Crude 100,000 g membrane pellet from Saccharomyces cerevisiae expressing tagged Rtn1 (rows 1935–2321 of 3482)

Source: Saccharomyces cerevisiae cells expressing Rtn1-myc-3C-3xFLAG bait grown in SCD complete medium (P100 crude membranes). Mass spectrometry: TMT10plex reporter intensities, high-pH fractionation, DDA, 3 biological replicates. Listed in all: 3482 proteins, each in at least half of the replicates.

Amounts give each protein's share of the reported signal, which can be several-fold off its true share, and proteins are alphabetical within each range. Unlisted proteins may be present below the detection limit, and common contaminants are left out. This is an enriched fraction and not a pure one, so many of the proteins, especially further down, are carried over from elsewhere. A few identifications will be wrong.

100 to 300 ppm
{"symbol": "AFG1", "known_location": ""}
{"symbol": "ARE1", "known_location": "endoplasmic reticulum"}
{"symbol": "CMD1", "known_location": "cytoplasm and cytoskeleton"}
{"symbol": "COX9", "known_location": "mitochondrion"}
{"symbol": "CSE1", "known_location": "cytoplasm and nucleus"}
{"symbol": "DYN1", "known_location": "cytoplasm and cytoskeleton"}
{"symbol": "EXG2", "known_location": "cell membrane"}
{"symbol": "FAR10", "known_location": "membrane"}
{"symbol": "FIS1", "known_location": "mitochondrion"}
{"symbol": "GAP1", "known_location": "cell membrane and endoplasmic reticulum"}
{"symbol": "GPI17", "known_location": "endoplasmic reticulum"}
{"symbol": "GSY2", "known_location": "cytoplasm and cytosol"}
{"symbol": "HBS1", "known_location": "cytoplasm"}
{"symbol": "HIR2", "known_location": "nucleus and chromosome"}
{"symbol": "HMT1", "known_location": "nucleus"}
{"symbol": "HOS4", "known_location": ""}
{"symbol": "IOC2", "known_location": "nucleus"}
{"symbol": "KRR1", "known_location": "nucleus and nucleolus"}
{"symbol": "LIP1", "known_location": "endoplasmic reticulum"}
{"symbol": "LSM4", "known_location": "nucleus and cytoplasm"}
{"symbol": "MDL2", "known_location": "mitochondrion"}
{"symbol": "MET18", "known_location": "nucleus"}
{"symbol": "MRX1", "known_location": "mitochondrion"}
{"symbol": "MVP1", "known_location": "cytoplasm and endosome membrane"}
{"symbol": "ORC1", "known_location": "nucleus"}
{"symbol": "PCL6", "known_location": "cytoplasm and nucleus"}
{"symbol": "PHO85", "known_location": "cytoplasm and nucleus"}
{"symbol": "RAD2", "known_location": "nucleus"}
{"symbol": "RPC34", "known_location": "nucleus"}
{"symbol": "RPN8", "known_location": ""}
{"symbol": "SEC28", "known_location": "cytoplasm and Golgi"}
{"symbol": "SQT1", "known_location": ""}
{"symbol": "SWP82", "known_location": "nucleus"}
{"symbol": "TMN3", "known_location": "Golgi"}
{"symbol": "TPO5", "known_location": "Golgi"}
{"symbol": "TRE2", "known_location": "membrane"}
{"symbol": "TSR4", "known_location": "cytoplasm"}
{"symbol": "TWF1", "known_location": "cytoplasm and cytoskeleton"}
{"symbol": "UFE1", "known_location": "endoplasmic reticulum"}
{"symbol": "VCX1", "known_location": "vacuole"}
{"symbol": "YAP1801", "known_location": "bud and bud neck"}
{"symbol": "YCR090C", "known_location": ""}
{"symbol": "YIM1", "known_location": "lipid droplet and mitochondrion"}
{"symbol": "YPL247C", "known_location": "cytoplasm and nucleus"}

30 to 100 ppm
{"gene": "ACF4", "known_location": ""}
{"gene": "ACP1", "known_location": "mitochondrion"}
{"gene": "ADD37", "known_location": "cytoplasm"}
{"gene": "ADF1", "known_location": "nucleus"}
{"gene": "AGE1", "known_location": "cytoplasm"}
{"gene": "AIM18", "known_location": "mitochondrion"}
{"gene": "ALG3", "known_location": "endoplasmic reticulum"}
{"gene": "ALG6", "known_location": "endoplasmic reticulum"}
{"gene": "ALG8", "known_location": "endoplasmic reticulum"}
{"gene": "ANR2", "known_location": "lipid droplet"}
{"gene": "APC1", "known_location": "nucleus and cytoplasm"}
{"gene": "APS3", "known_location": "Golgi and cytoplasmic vesicle membrane"}
{"gene": "ARG2", "known_location": "mitochondrion"}
{"gene": "ASG1", "known_location": "nucleus"}
{"gene": "ATG18", "known_location": "preautophagosomal structure membrane and vacuole"}
{"gene": "ATG2", "known_location": "preautophagosomal structure membrane and endoplasmic reticulum"}
{"gene": "ATG40", "known_location": "endoplasmic reticulum and preautophagosomal structure membrane"}
{"gene": "ATP18", "known_location": "mitochondrion"}
{"gene": "ATP20", "known_location": "mitochondrion"}
{"gene": "AVT3", "known_location": "vacuole"}
{"gene": "AVT5", "known_location": "vacuole"}
{"gene": "BAP3", "known_location": "membrane"}
{"gene": "BCD1", "known_location": "nucleus"}
{"gene": "BDF2", "known_location": "cytoplasm and nucleus"}
{"gene": "BIM1", "known_location": "cytoplasm and cytoskeleton"}
{"gene": "BNA3", "known_location": "cytoplasm and mitochondrion"}
{"gene": "BRE2", "known_location": "nucleus and chromosome"}
{"gene": "BRF1", "known_location": "nucleus"}
{"gene": "BRL1", "known_location": "nucleus"}
{"gene": "BSC6", "known_location": "Golgi"}
{"gene": "BUD13", "known_location": "cytoplasm and nucleus"}
{"gene": "BUD23", "known_location": "cytoplasm and nucleus"}
{"gene": "CAB4", "known_location": "cytoplasm and nucleus"}
{"gene": "CAB5", "known_location": "endoplasmic reticulum and mitochondrion"}
{"gene": "CAN1", "known_location": "cell membrane and endosome membrane"}
{"gene": "CBP2", "known_location": "mitochondrion"}
{"gene": "CCC2", "known_location": "Golgi"}
{"gene": "CCS1", "known_location": "cytoplasm and mitochondrion"}
{"gene": "CNE1", "known_location": "endoplasmic reticulum"}
{"gene": "COA1", "known_location": "mitochondrion"}
{"gene": "COG7", "known_location": "Golgi"}
{"gene": "COX11", "known_location": "mitochondrion"}
{"gene": "COX15", "known_location": "mitochondrion"}
{"gene": "COX2", "known_location": "mitochondrion"}
{"gene": "COX20", "known_location": "mitochondrion"}
{"gene": "COX6", "known_location": "mitochondrion"}
{"gene": "CPR8", "known_location": ""}
{"gene": "CRH1", "known_location": "secreted and cell wall"}
{"gene": "CST26", "known_location": "lipid droplet"}
{"gene": "CTO1", "known_location": ""}
{"gene": "CTP1", "known_location": "mitochondrion"}
{"gene": "CUS1", "known_location": "nucleus"}
{"gene": "CYC3", "known_location": "mitochondrion"}
{"gene": "CYM1", "known_location": "mitochondrion"}
{"gene": "CYT2", "known_location": "mitochondrion"}
{"gene": "DBF2", "known_location": "cytoplasm and cytoskeleton"}
{"gene": "DBF20", "known_location": ""}
{"gene": "DBP8", "known_location": "nucleus and nucleolus"}
{"gene": "DCD1", "known_location": ""}
{"gene": "DGR2", "known_location": ""}
{"gene": "DMA1", "known_location": "cytoplasm"}
{"gene": "DPB4", "known_location": "nucleus"}
{"gene": "DPH1", "known_location": "cytoplasm"}
{"gene": "DPH2", "known_location": "cytoplasm"}
{"gene": "DSC3", "known_location": "endoplasmic reticulum"}
{"gene": "DSF2", "known_location": ""}
{"gene": "EAF3", "known_location": "nucleus"}
{"gene": "EAR1", "known_location": "endosome membrane and vacuole"}
{"gene": "ECM2", "known_location": "nucleus"}
{"gene": "ECM3", "known_location": "endoplasmic reticulum"}
{"gene": "EFG1", "known_location": "nucleus and nucleolus"}
{"gene": "EMA19", "known_location": "endoplasmic reticulum"}
{"gene": "EMC3", "known_location": "endoplasmic reticulum"}
{"gene": "EMP46", "known_location": "Golgi and endoplasmic reticulum"}
{"gene": "ENT4", "known_location": ""}
{"gene": "ERG2", "known_location": "endoplasmic reticulum"}
{"gene": "ERG28", "known_location": "endoplasmic reticulum"}
{"gene": "ERG7", "known_location": "lipid droplet and endoplasmic reticulum"}
{"gene": "ERP3", "known_location": "endoplasmic reticulum"}
{"gene": "ERP4", "known_location": "endoplasmic reticulum"}
{"gene": "FAP7", "known_location": "cytoplasm and nucleus"}
{"gene": "FAR11", "known_location": ""}
{"gene": "FLC1", "known_location": "endoplasmic reticulum"}
{"gene": "FLC3", "known_location": "endoplasmic reticulum"}
{"gene": "FMP46", "known_location": "mitochondrion"}
{"gene": "FOB1", "known_location": "nucleus and nucleolus"}
{"gene": "FRE1", "known_location": "cell membrane"}
{"gene": "FYV6", "known_location": "nucleus and chromosome"}
{"gene": "GCN3", "known_location": "cytoplasm and cytosol"}
{"gene": "GCN5", "known_location": "nucleus and cytoplasm"}
{"gene": "GDH2", "known_location": ""}
{"gene": "GEA1", "known_location": "cytoplasm and cytosol"}
{"gene": "GEM1", "known_location": "mitochondrion"}
{"gene": "GIC2", "known_location": "bud neck and bud tip"}
{"gene": "GID7", "known_location": "nucleus and cytoplasm"}
{"gene": "GIM4", "known_location": "cytoplasm"}
{"gene": "GIM5", "known_location": ""}
{"gene": "GNT1", "known_location": "Golgi and vacuole"}
{"gene": "GOR1", "known_location": "cytoplasm and nucleus"}
{"gene": "GPI12", "known_location": "endoplasmic reticulum"}
{"gene": "GPI13", "known_location": "endoplasmic reticulum"}
{"gene": "GRX1", "known_location": "cytoplasm and nucleus"}
{"gene": "GRX6", "known_location": "vacuole"}
{"gene": "GTR1", "known_location": "vacuole"}
{"gene": "GYP1", "known_location": "Golgi"}
{"gene": "GYP7", "known_location": "cytoplasm"}
{"gene": "HDA1", "known_location": "nucleus"}
{"gene": "HDA3", "known_location": "nucleus"}
{"gene": "HIR3", "known_location": "nucleus and chromosome"}
{"gene": "HOG1", "known_location": "cytoplasm and nucleus"}
{"gene": "HPC2", "known_location": "nucleus and chromosome"}
{"gene": "HSH155", "known_location": "nucleus"}
{"gene": "HSL7", "known_location": "bud neck"}
{"gene": "IDP3", "known_location": ""}
{"gene": "IES1", "known_location": "nucleus"}
{"gene": "IES6", "known_location": "nucleus"}
{"gene": "IFH1", "known_location": "nucleus"}
{"gene": "ILM1", "known_location": "endoplasmic reticulum"}
{"gene": "IPT1", "known_location": "Golgi"}
{"gene": "ISA1", "known_location": "mitochondrion"}
{"gene": "IXR1", "known_location": "nucleus"}
{"gene": "KAR3", "known_location": "cytoplasm and cytoskeleton"}
{"gene": "KCC4", "known_location": "bud neck"}
{"gene": "KTI12", "known_location": "cytoplasm and nucleus"}
{"gene": "KTR5", "known_location": "membrane"}
{"gene": "KTR7", "known_location": "membrane"}
{"gene": "LEU9", "known_location": "mitochondrion"}
{"gene": "LIP5", "known_location": "mitochondrion"}
{"gene": "LRG1", "known_location": "cytoplasm and bud"}
{"gene": "LRP1", "known_location": "nucleus"}
{"gene": "LRS4", "known_location": "nucleus and nucleolus"}
{"gene": "MAM33", "known_location": "mitochondrion"}
{"gene": "MAS2", "known_location": "mitochondrion"}
{"gene": "MCM2", "known_location": "nucleus"}
{"gene": "MEC1", "known_location": "nucleus"}
{"gene": "MED1", "known_location": "nucleus"}
{"gene": "MEH1", "known_location": "vacuole"}
{"gene": "MET4", "known_location": "nucleus"}
{"gene": "MET7", "known_location": "mitochondrion and cytoplasm"}
{"gene": "MIG1", "known_location": "nucleus"}
{"gene": "MIP1", "known_location": "mitochondrion"}
{"gene": "MMS1", "known_location": "nucleus"}
{"gene": "MPS3", "known_location": "nucleus and cytoplasm"}
{"gene": "MRC1", "known_location": "nucleus"}
{"gene": "MRP13", "known_location": "mitochondrion"}
{"gene": "MRPL15", "known_location": "mitochondrion"}
{"gene": "MRPL25", "known_location": "mitochondrion"}
{"gene": "MRPL36", "known_location": "mitochondrion"}
{"gene": "MRPL40", "known_location": "mitochondrion"}
{"gene": "MRPL50", "known_location": "mitochondrion"}
{"gene": "MRPL6", "known_location": "mitochondrion"}
{"gene": "MRPL9", "known_location": "mitochondrion"}
{"gene": "MRPS28", "known_location": "mitochondrion"}
{"gene": "MRX12", "known_location": "mitochondrion"}
{"gene": "MSB3", "known_location": "cytoplasm and bud"}
{"gene": "MSH1", "known_location": "mitochondrion"}
{"gene": "MSH3", "known_location": "nucleus"}
{"gene": "MSL5", "known_location": "nucleus"}
{"gene": "MSM1", "known_location": "mitochondrion"}
{"gene": "MSN5", "known_location": ""}
{"gene": "MSS11", "known_location": "cytoplasm and nucleus"}
{"gene": "MSS4", "known_location": "cell membrane"}
{"gene": "MSS51", "known_location": "mitochondrion"}
{"gene": "NAB2", "known_location": "nucleus and cytoplasm"}
{"gene": "NAB3", "known_location": "nucleus and nucleoplasm"}
{"gene": "NHP6A", "known_location": "nucleus and chromosome"}
{"gene": "NPR2", "known_location": "vacuole"}
{"gene": "NRK1", "known_location": ""}
{"gene": "NRP1", "known_location": "chromosome and nucleus"}
{"gene": "NRT1", "known_location": "cell membrane"}
{"gene": "NUP49", "known_location": "nucleus and nuclear pore complex"}
{"gene": "NUP84", "known_location": "nucleus and nuclear pore complex"}
{"gene": "NVJ1", "known_location": "nucleus"}
{"gene": "OCT1", "known_location": "mitochondrion"}
{"gene": "ODC1", "known_location": "mitochondrion"}
{"gene": "OPT1", "known_location": "cell membrane"}
{"gene": "OPY1", "known_location": "cell membrane and cytoplasm"}
{"gene": "ORC2", "known_location": "nucleus"}
{"gene": "OST5", "known_location": "endoplasmic reticulum"}
{"gene": "OTU2", "known_location": ""}
{"gene": "PAN6", "known_location": "cytoplasm and nucleus"}
{"gene": "PDH1", "known_location": ""}
{"gene": "PER33", "known_location": "endoplasmic reticulum and nucleus"}
{"gene": "PEX1", "known_location": "cytoplasm and cytosol"}
{"gene": "PEX10", "known_location": "peroxisome"}
{"gene": "PEX29", "known_location": "peroxisome"}
{"gene": "PEX3", "known_location": "peroxisome"}
{"gene": "PFY1", "known_location": "cytoplasm and cytoskeleton"}
{"gene": "PGA1", "known_location": "endoplasmic reticulum"}
{"gene": "PHO81", "known_location": "cytoplasm and nucleus"}
{"gene": "PHO87", "known_location": "membrane"}
{"gene": "PIC2", "known_location": "mitochondrion"}
{"gene": "PIK1", "known_location": "nucleus and Golgi"}
{"gene": "PIN4", "known_location": "cytoplasm"}
{"gene": "PMT5", "known_location": "endoplasmic reticulum"}
{"gene": "PMT7", "known_location": "endoplasmic reticulum"}
{"gene": "PNG1", "known_location": "cytoplasm and nucleus"}
{"gene": "POL12", "known_location": "nucleus"}
{"gene": "PPH21", "known_location": ""}
{"gene": "PPN2", "known_location": "vacuole"}
{"gene": "PRE1", "known_location": "cytoplasm and nucleus"}
{"gene": "PRE10", "known_location": "cytoplasm and nucleus"}
{"gene": "PRM15", "known_location": "cytoplasm and nucleus"}
{"gene": "PRP8", "known_location": "nucleus"}
{"gene": "PRS4", "known_location": "cytoplasm"}
{"gene": "PSK2", "known_location": "cytoplasm"}
{"gene": "PSY4", "known_location": "nucleus"}
{"gene": "PTC2", "known_location": "nucleus and cytoplasm"}
{"gene": "PUB1", "known_location": "cytoplasm and nucleus"}
{"gene": "QCR7", "known_location": "mitochondrion"}
{"gene": "QCR8", "known_location": "mitochondrion"}
{"gene": "QDR3", "known_location": "cell membrane"}
{"gene": "QNS1", "known_location": ""}
{"gene": "RAV2", "known_location": "cytoplasm and early endosome membrane"}
{"gene": "RCF1", "known_location": "mitochondrion"}
{"gene": "RET1", "known_location": "nucleus"}
{"gene": "RGD3", "known_location": "cytoplasmic vesicle membrane and cell membrane"}
{"gene": "RGI1", "known_location": "cell membrane"}
{"gene": "RHO3", "known_location": "cell membrane"}
{"gene": "RHO4", "known_location": "cell membrane"}
{"gene": "RIM2", "known_location": "mitochondrion"}
{"gene": "RKM4", "known_location": "nucleus"}
{"gene": "RNY1", "known_location": "vacuole and cytoplasm"}
{"gene": "RPC37", "known_location": "nucleus"}
{"gene": "RPC40", "known_location": "nucleus and nucleolus"}
{"gene": "RPH1", "known_location": "nucleus"}
{"gene": "RPN12", "known_location": ""}
{"gene": "RPP2A", "known_location": "cytoplasm"}
{"gene": "RPS9B", "known_location": "cytoplasm and nucleus"}
{"gene": "RRP4", "known_location": "cytoplasm and nucleus"}
{"gene": "RRP40", "known_location": "cytoplasm and nucleus"}
{"gene": "RRP42", "known_location": "cytoplasm and nucleus"}
{"gene": "RRS1", "known_location": "nucleus"}
{"gene": "RSC6", "known_location": "nucleus"}
{"gene": "RSM18", "known_location": "mitochondrion"}
{"gene": "RSM22", "known_location": "mitochondrion"}
{"gene": "RSM24", "known_location": "mitochondrion"}
{"gene": "RTC3", "known_location": "cytoplasm and nucleus"}
{"gene": "RTG2", "known_location": ""}
{"gene": "RTT10", "known_location": "cytoplasm and endosome"}
{"gene": "RTT102", "known_location": "nucleus"}
{"gene": "RUB1", "known_location": ""}
{"gene": "SAD1", "known_location": "nucleus"}
{"gene": "SAM50", "known_location": "mitochondrion"}
{"gene": "SAN1", "known_location": ""}
{"gene": "SAP155", "known_location": "cytoplasm"}
{"gene": "SCC2", "known_location": "nucleus and chromosome"}
{"gene": "SCM3", "known_location": "nucleus"}
{"gene": "SDS24", "known_location": "cytoplasm"}
{"gene": "SEF1", "known_location": "nucleus"}
{"gene": "SGN1", "known_location": "cytoplasm"}
{"gene": "SHE4", "known_location": "cytoplasm"}
{"gene": "SHE9", "known_location": "mitochondrion"}
{"gene": "SHO1", "known_location": "cell membrane and bud"}
{"gene": "SKG1", "known_location": "cell membrane and bud membrane"}
{"gene": "SLM2", "known_location": "cell membrane"}
{"gene": "SLM4", "known_location": "vacuole"}
{"gene": "SMF1", "known_location": "cell membrane"}
{"gene": "SNL1", "known_location": "endoplasmic reticulum and nucleus"}
{"gene": "SNU114", "known_location": "nucleus"}
{"gene": "SNU66", "known_location": "nucleus"}
{"gene": "SOG2", "known_location": "cytoplasm"}
{"gene": "SPC3", "known_location": "endoplasmic reticulum"}
{"gene": "SPO7", "known_location": "endoplasmic reticulum and nucleus"}
{"gene": "SPP41", "known_location": "nucleus"}
{"gene": "SRC1", "known_location": "nucleus"}
{"gene": "SRF1", "known_location": "membrane"}
{"gene": "SRS2", "known_location": "nucleus"}
{"gene": "SSF2", "known_location": "nucleus and nucleolus"}
{"gene": "SSN3", "known_location": "nucleus"}
{"gene": "SSU1", "known_location": "cell membrane"}
{"gene": "STB1", "known_location": "cytoplasm and nucleus"}
{"gene": "STE4", "known_location": ""}
{"gene": "SVP26", "known_location": "Golgi"}
{"gene": "SWA2", "known_location": "cytoplasm and endoplasmic reticulum"}
{"gene": "SYF1", "known_location": "nucleus"}
{"gene": "SYN8", "known_location": "endosome membrane"}
{"gene": "TAF10", "known_location": "nucleus"}
{"gene": "TAF7", "known_location": "nucleus"}
{"gene": "TAP42", "known_location": ""}
{"gene": "TDA3", "known_location": "cytoplasm and late endosome"}
{"gene": "TFA1", "known_location": "nucleus"}
{"gene": "TFB2", "known_location": "nucleus"}
{"gene": "TFB4", "known_location": "nucleus"}
{"gene": "TFC3", "known_location": "nucleus and mitochondrion"}
{"gene": "TGL3", "known_location": "lipid droplet"}
{"gene": "TMN2", "known_location": "vacuole"}
{"gene": "TOF1", "known_location": "nucleus"}
{"gene": "TOH1", "known_location": "cell membrane"}
{"gene": "TOM20", "known_location": "mitochondrion"}
{"gene": "TOM5", "known_location": "mitochondrion"}
{"gene": "TPK1", "known_location": "cytoplasm and nucleus"}
{"gene": "TPK2", "known_location": ""}
{"gene": "TRE1", "known_location": "cell membrane"}
{"gene": "TRF5", "known_location": "nucleus and nucleolus"}
{"gene": "TRM3", "known_location": "cytoplasm"}
{"gene": "TRM44", "known_location": "cytoplasm"}
{"gene": "TRS23", "known_location": "Golgi and endoplasmic reticulum"}
{"gene": "TSC13", "known_location": "endoplasmic reticulum"}
{"gene": "TTI1", "known_location": "cytoplasm and nucleus"}
{"gene": "TUB2", "known_location": "cytoplasm and cytoskeleton"}
{"gene": "TUM1", "known_location": "mitochondrion and cytoplasm"}
{"gene": "TVP38", "known_location": "Golgi"}
{"gene": "UBR1", "known_location": ""}
{"gene": "UBX3", "known_location": "cytoplasm"}
{"gene": "UIP4", "known_location": "endoplasmic reticulum and mitochondrion"}
{"gene": "UNG1", "known_location": "mitochondrion and nucleus"}
{"gene": "URE2", "known_location": "cytoplasm"}
{"gene": "UTH1", "known_location": "mitochondrion and secreted"}
{"gene": "VAC7", "known_location": "vacuole"}
{"gene": "VAM7", "known_location": "vacuole"}
{"gene": "VNX1", "known_location": "vacuole"}
{"gene": "VPH2", "known_location": "endoplasmic reticulum"}
{"gene": "VPS34", "known_location": "Golgi and endosome membrane"}
{"gene": "VPS41", "known_location": "vacuole"}
{"gene": "VTC1", "known_location": "vacuole and cytoplasm"}
{"gene": "VTH1", "known_location": "Golgi and endosome membrane"}
{"gene": "XDJ1", "known_location": "mitochondrion"}
{"gene": "YAF9", "known_location": "cytoplasm and nucleus"}
{"gene": "YBL029C-A", "known_location": "cell membrane"}
{"gene": "YCR023C", "known_location": "membrane"}
{"gene": "YCR043C", "known_location": ""}
{"gene": "YDR248C", "known_location": "cytoplasm"}
{"gene": "YGR111W", "known_location": ""}
{"gene": "YGR283C", "known_location": "nucleus and nucleolus"}
{"gene": "YHR078W", "known_location": "membrane"}
{"gene": "YIP5", "known_location": "membrane"}
{"gene": "YLR278C", "known_location": "nucleus"}
{"gene": "YLR361C-A", "known_location": ""}
{"gene": "YML018C", "known_location": "vacuole"}
{"gene": "YML119W", "known_location": ""}
{"gene": "YMR160W", "known_location": ""}
{"gene": "YMR178W", "known_location": ""}
{"gene": "YMR196W", "known_location": ""}
{"gene": "YNL035C", "known_location": ""}
{"gene": "YOL057W", "known_location": "cytoplasm"}
{"gene": "YOR296W", "known_location": "cytoplasm"}
{"gene": "YPD1", "known_location": "cytoplasm and nucleus"}
{"gene": "YPQ1", "known_location": "vacuole"}
{"gene": "YPR089W", "known_location": "Golgi"}
{"gene": "YPR172W", "known_location": "cytoplasm and nucleus"}
{"gene": "YSC84", "known_location": "cytoplasm and cytoskeleton"}
{"gene": "ZDS1", "known_location": "cytoplasm"}